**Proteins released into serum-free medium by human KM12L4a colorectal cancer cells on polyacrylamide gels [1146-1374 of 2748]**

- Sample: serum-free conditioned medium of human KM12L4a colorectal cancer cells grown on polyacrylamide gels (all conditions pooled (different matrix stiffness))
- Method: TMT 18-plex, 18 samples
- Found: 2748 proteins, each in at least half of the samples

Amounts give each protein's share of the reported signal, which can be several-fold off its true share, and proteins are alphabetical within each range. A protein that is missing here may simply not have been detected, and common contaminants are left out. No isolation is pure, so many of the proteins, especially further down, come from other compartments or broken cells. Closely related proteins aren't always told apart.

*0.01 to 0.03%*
gene name	accession	protein
AASDHPPT	Q9NRN7	L-aminoadipate-semialdehyde dehydrogenase-phosphopantetheinyl transferase
ABHD10	Q9NUJ1	Palmitoyl-protein thioesterase ABHD10, mitochondrial
ACAA2	P42765	3-ketoacyl-CoA thiolase, mitochondrial
ACE	P12821	Angiotensin-converting enzyme
ADGRE5	P48960	Adhesion G protein-coupled receptor E5
AGO2	Q9UKV8	Protein argonaute-2
AIMP1	Q12904	Aminoacyl tRNA synthase complex-interacting multifunctional protein 1
AKR1C3/AKR1C1/AKR1C4	P42330	Aldo-keto reductase family 1 member C3
ANP32E	Q9BTT0	Acidic leucine-rich nuclear phosphoprotein 32 family member E
AP1B1	Q10567	AP-1 complex subunit beta-1
AP1G1	O43747	AP-1 complex subunit gamma-1
APRT	P07741	Adenine phosphoribosyltransferase
ASF1A/ASF1B	Q9Y294	Histone chaperone ASF1A
ATAD3B	Q5T9A4	ATPase family AAA domain-containing protein 3B
ATP2A2	P16615	Sarcoplasmic/endoplasmic reticulum calcium ATPase 2
ATP2B1	P20020	Plasma membrane calcium-transporting ATPase 1
ATP5PD	O75947	ATP synthase peripheral stalk subunit d, mitochondrial
ATP5PO	P48047	ATP synthase peripheral stalk subunit OSCP, mitochondrial
AZGP1	P25311	Zinc-alpha-2-glycoprotein
B4GALT5	O43286	Beta-1,4-galactosyltransferase 5
BAIAP2L1	Q9UHR4	BAR/IMD domain-containing adapter protein 2-like 1
BCCIP	Q9P287	BRCA2 and CDKN1A-interacting protein
BIN1	O00499	Myc box-dependent-interacting protein 1
BMP1	P13497	Bone morphogenetic protein 1
BRCA1	P38398	Breast cancer type 1 susceptibility protein
BUD31	P41223	Protein BUD31 homolog
CAPG	P40121	Macrophage-capping protein
CAPZB	P47756	F-actin-capping protein subunit beta
CASK	O14936	Peripheral plasma membrane protein CASK
CAT	P04040	Catalase
CDH3	P22223	Cadherin-3
CFAP20	Q9Y6A4	Cilia- and flagella-associated protein 20
CHD1	O14646	Chromodomain-helicase-DNA-binding protein 1
CHMP5	Q9NZZ3	Charged multivesicular body protein 5
CLINT1	Q14677	Clathrin interactor 1
CLIP1	P30622	CAP-Gly domain-containing linker protein 1
CLTB	P09497	Clathrin light chain B
CNOT1	A5YKK6	CCR4-NOT transcription complex subunit 1
COPG1	Q9Y678	Coatomer subunit gamma-1
COX4I1	P13073	Cytochrome c oxidase subunit 4 isoform 1, mitochondrial
CPSF3	Q9UKF6	Cleavage and polyadenylation specificity factor subunit 3
CPSF6	Q16630	Cleavage and polyadenylation specificity factor subunit 6
CREG1	O75629	Protein CREG1
CSNK1A1	P48729	Casein kinase I isoform alpha
CSTF3	Q12996	Cleavage stimulation factor subunit 3
CTSS	P25774	Cathepsin S
CUL3	Q13618	Cullin-3
CUL4A	Q13619	Cullin-4A
CYB5R2	Q6BCY4	NADH-cytochrome b5 reductase 2
CYB5R3	P00387	NADH-cytochrome b5 reductase 3
DCTPP1	Q9H773	dCTP pyrophosphatase 1
DCXR	Q7Z4W1	L-xylulose reductase
DIDO1	Q9BTC0	Death-inducer obliterator 1
DNAJC10	Q8IXB1	DnaJ homolog subfamily C member 10
DNM1L	O00429	Dynamin-1-like protein
DPP9	Q86TI2	Dipeptidyl peptidase 9
DTYMK	P23919	Thymidylate kinase
DYNC1LI1	Q9Y6G9	Cytoplasmic dynein 1 light intermediate chain 1
ECM1	Q16610	Extracellular matrix protein 1
EHD1	Q9H4M9	EH domain-containing protein 1
EHD4	Q9H223	EH domain-containing protein 4
EIF3E	P60228	Eukaryotic translation initiation factor 3 subunit E
EIF3F	O00303	Eukaryotic translation initiation factor 3 subunit F
ELAC2	Q9BQ52	Zinc phosphodiesterase ELAC protein 2
EPHA2	P29317	Ephrin type-A receptor 2
EPHB4	P54760	Ephrin type-B receptor 4
ERAP1	Q9NZ08	Endoplasmic reticulum aminopeptidase 1
ERO1A	Q96HE7	ERO1-like protein alpha
ESD	P10768	S-formylglutathione hydrolase
ESYT1	Q9BSJ8	Extended synaptotagmin-1
FABP1	P07148	Fatty acid-binding protein, liver
FAM120A	Q9NZB2	Constitutive coactivator of PPAR-gamma-like protein 1
FAM162A	Q96A26	Protein FAM162A
FAM50A	Q14320	Protein FAM50A
FARSA	Q9Y285	Phenylalanine--tRNA ligase alpha subunit
FBP1	P09467	Fructose-1,6-bisphosphatase 1
FHL2	Q14192	Four and a half LIM domains protein 2
FLOT2	Q14254	Flotillin-2
FYN	P06241	Tyrosine-protein kinase Fyn
GALNT1	Q10472	Polypeptide N-acetylgalactosaminyltransferase 1
GCLC	P48506	Glutamate--cysteine ligase catalytic subunit
GLT8D1	Q68CQ7	Glycosyltransferase 8 domain-containing protein 1
GNAS	Q5JWF2	Guanine nucleotide-binding protein G(s) subunit alpha isoforms XLas
GOLM2	Q6P4E1	Protein GOLM2
GTF2F1	P35269	General transcription factor IIF subunit 1
GTPBP4	Q9BZE4	GTP-binding protein 4
GYG1	P46976	Glycogenin-1
HADHB	P55084	Trifunctional enzyme subunit beta, mitochondrial
HDAC1	Q13547	Histone deacetylase 1
HIBCH	Q6NVY1	3-hydroxyisobutyryl-CoA hydrolase, mitochondrial
HMGCS2	P54868	Hydroxymethylglutaryl-CoA synthase, mitochondrial
HNRNPH3	P31942	Heterogeneous nuclear ribonucleoprotein H3
HNRNPUL1	Q9BUJ2	Heterogeneous nuclear ribonucleoprotein U-like protein 1
HP1BP3	Q5SSJ5	Heterochromatin protein 1-binding protein 3
HSPA14	Q0VDF9	Heat shock 70 kDa protein 14
HSPA4L	O95757	Heat shock 70 kDa protein 4L
IDE	P14735	Insulin-degrading enzyme
IGFBP4	P22692	Insulin-like growth factor-binding protein 4
IGSF8	Q969P0	Immunoglobulin superfamily member 8
INTS3	Q68E01	Integrator complex subunit 3
IQGAP2	Q13576	Ras GTPase-activating-like protein IQGAP2
IST1	P53990	IST1 homolog
KRT7	P08729	Keratin, type II cytoskeletal 7
LACTB2	Q53H82	Endoribonuclease LACTB2
LGALS3	P17931	Galectin-3
LMAN2	Q12907	Vesicular integral-membrane protein VIP36
LRRC47	Q8N1G4	Leucine-rich repeat-containing protein 47
LUC7L3	O95232	Luc7-like protein 3
LY75	O60449	Lymphocyte antigen 75
LYPLA1	O75608	Acyl-protein thioesterase 1
MAN1B1	Q9UKM7	Endoplasmic reticulum mannosyl-oligosaccharide 1,2-alpha-mannosidase
MARCKSL1	P49006	MARCKS-related protein
MCCC2	Q9HCC0	Methylcrotonoyl-CoA carboxylase beta chain, mitochondrial
MCM7	P33993	DNA replication licensing factor MCM7
MELTF	P08582	Melanotransferrin
MISP	Q8IVT2	Mitotic interactor and substrate of PLK1
MOB1A/MOB1B	Q9H8S9	MOB kinase activator 1A
MPHOSPH10	O00566	U3 small nucleolar ribonucleoprotein protein MPP10
MTDH	Q86UE4	Protein LYRIC
MTPN	P58546	Myotrophin
MUC13	Q9H3R2	Mucin-13
MVP	Q14764	Major vault protein
MYH14	Q7Z406	Myosin-14
MYO1D	O94832	Unconventional myosin-Id
NAA20	P61599	N-alpha-acetyltransferase 20
NCEH1	Q6PIU2	Neutral cholesterol ester hydrolase 1
NEMF	O60524	Ribosome quality control complex subunit NEMF
NIFK	Q9BYG3	MKI67 FHA domain-interacting nucleolar phosphoprotein
NIT2	Q9NQR4	Omega-amidase NIT2
NMT1	P30419	Glycylpeptide N-tetradecanoyltransferase 1
NQO2	P16083	Ribosyldihydronicotinamide dehydrogenase [quinone]
NSFL1C	Q9UNZ2	NSFL1 cofactor p47
NUP93	Q8N1F7	Nuclear pore complex protein Nup93
OGDH	Q02218	2-oxoglutarate dehydrogenase complex component E1
OSTF1	Q92882	Osteoclast-stimulating factor 1
PAF1	Q8N7H5	RNA polymerase II-associated factor 1 homolog
PAK1	Q13153	Serine/threonine-protein kinase PAK 1
PAPSS2	O95340	Bifunctional 3'-phosphoadenosine 5'-phosphosulfate synthase 2
PCBD1	P61457	Pterin-4-alpha-carbinolamine dehydratase
PCBP1/PCBP3	Q15365	Poly(rC)-binding protein 1
PCDH1	Q08174	Protocadherin-1
PCNP	Q8WW12	PEST proteolytic signal-containing nuclear protein
PGAM5	Q96HS1	Serine/threonine-protein phosphatase PGAM5, mitochondrial
PNPO	Q9NVS9	Pyridoxine-5'-phosphate oxidase
PNPT1	Q8TCS8	Polyribonucleotide nucleotidyltransferase 1, mitochondrial
POLR1G	O15446	DNA-directed RNA polymerase I subunit RPA34
PPAT	Q06203	Amidophosphoribosyltransferase
PPID	Q08752	Peptidyl-prolyl cis-trans isomerase D
PPME1	Q9Y570	Protein phosphatase methylesterase 1
PPP1R7	Q15435	Protein phosphatase 1 regulatory subunit 7
PPP2R2A	P63151	Serine/threonine-protein phosphatase 2A 55 kDa regulatory subunit B alpha isoform
PPP3CA	Q08209	Protein phosphatase 3 catalytic subunit alpha
PPP6C	O00743	Serine/threonine-protein phosphatase 6 catalytic subunit
PRC1	O43663	Protein regulator of cytokinesis 1
PRPF3	O43395	U4/U6 small nuclear ribonucleoprotein Prp3
PRPF4	O43172	U4/U6 small nuclear ribonucleoprotein Prp4
PRPS1/PRPS2	P60891	Ribose-phosphate pyrophosphokinase 1
PSMC5	P62195	26S proteasome regulatory subunit 8
PSMD12	O00232	26S proteasome non-ATPase regulatory subunit 12
PSMD13	Q9UNM6	26S proteasome non-ATPase regulatory subunit 13
PSMD5	Q16401	26S proteasome non-ATPase regulatory subunit 5
PSPH	P78330	Phosphoserine phosphatase
PTMA	P06454	Prothymosin alpha
PTMS	P20962	Parathymosin
PURA	Q00577	Transcriptional activator protein Pur-alpha
PYM1	Q9BRP8	Partner of Y14 and mago
RAB1B/RAB1C	Q9H0U4	Ras-related protein Rab-1B
RAB21	Q9UL25	Ras-related protein Rab-21
RAD23A	P54725	UV excision repair protein RAD23 homolog A
RANBP1	P43487	Ran-specific GTPase-activating protein
RBM28	Q9NW13	RNA-binding protein 28
RIF1	Q5UIP0	Telomere-associated protein RIF1
RO60	P10155	RNA-binding protein RO60
RPIA	P49247	Ribose-5-phosphate isomerase
RPS14	P62263	Small ribosomal subunit protein uS11
RPS17	P08708	Small ribosomal subunit protein eS17
RPS6KA3	P51812	Ribosomal protein S6 kinase alpha-3
RTF1	Q92541	RNA polymerase-associated protein RTF1 homolog
SAE1	Q9UBE0	SUMO-activating enzyme subunit 1
SARS1	P49591	Serine--tRNA ligase, cytoplasmic
SART1	O43290	U4/U6.U5 tri-snRNP-associated protein 1
SCARB2	Q14108	Lysosome membrane protein 2
SCLY	Q96I15	Selenocysteine lyase
SEC24C	P53992	Protein transport protein Sec24C
SEC31A	O94979	Protein transport protein Sec31A
SEMA4B	Q9NPR2	Semaphorin-4B
SFXN1	Q9H9B4	Sideroflexin-1
SGTA	O43765	Small glutamine-rich tetratricopeptide repeat-containing protein alpha
SKP1	P63208	S-phase kinase-associated protein 1
SLC12A2	P55011	Solute carrier family 12 member 2
SLC39A10	Q9ULF5	Zinc transporter ZIP10
SMARCA4	P51532	SWI/SNF-related matrix-associated actin-dependent regulator of chromatin subfamily A member 4
SMC2	O95347	Structural maintenance of chromosomes protein 2
SNU13	P55769	NHP2-like protein 1
SNX1	Q13596	Sorting nexin-1
SORT1	Q99523	Sortilin
SPATS2L	Q9NUQ6	SPATS2-like protein
SQSTM1	Q13501	Sequestosome-1
SRP9	P49458	Signal recognition particle 9 kDa protein
SRSF7	Q16629	Serine/arginine-rich splicing factor 7
ST6GAL1	P15907	Beta-galactoside alpha-2,6-sialyltransferase 1
STK26	Q9P289	Serine/threonine-protein kinase 26
SUCLA2	Q9P2R7	Succinate--CoA ligase [ADP-forming] subunit beta, mitochondrial
TAF15	Q92804	TATA-binding protein-associated factor 2N
TFPI	P10646	Tissue factor pathway inhibitor
TGFBR3	Q03167	Transforming growth factor beta receptor type 3
TIA1	P31483	Cytotoxic granule associated RNA binding protein TIA1
TMED2	Q15363	Transmembrane emp24 domain-containing protein 2
TNIK	Q9UKE5	TRAF2 and NCK-interacting protein kinase
TNPO1	Q92973	Transportin-1
TOMM70	O94826	Mitochondrial import receptor subunit TOM70
TOR1AIP1	Q5JTV8	Torsin-1A-interacting protein 1
TOR3A	Q9H497	Torsin-3A
TPD52	P55327	Tumor protein D52
TPM2	P07951	Tropomyosin beta chain
TRIR	Q9BQ61	Telomerase RNA component interacting RNase
TTLL12	Q14166	Tubulin--tyrosine ligase-like protein 12
TUBA4A	P68366	Tubulin alpha-4A chain
UBE2K	P61086	Ubiquitin-conjugating enzyme E2 K
UBE2L3	P68036	Ubiquitin-conjugating enzyme E2 L3
UNC45A	Q9H3U1	Protein unc-45 homolog A
USO1	O60763	General vesicular transport factor p115
VAPB	O95292	Vesicle-associated membrane protein-associated protein B/C
VARS1	P26640	Valine--tRNA ligase
VPS29	Q9UBQ0	Vacuolar protein sorting-associated protein 29
VRK1	Q99986	Serine/threonine-protein kinase VRK1
WDR12	Q9GZL7	Ribosome biogenesis protein WDR12
WDR43	Q15061	WD repeat-containing protein 43
XRN2	Q9H0D6	5'-3' exoribonuclease 2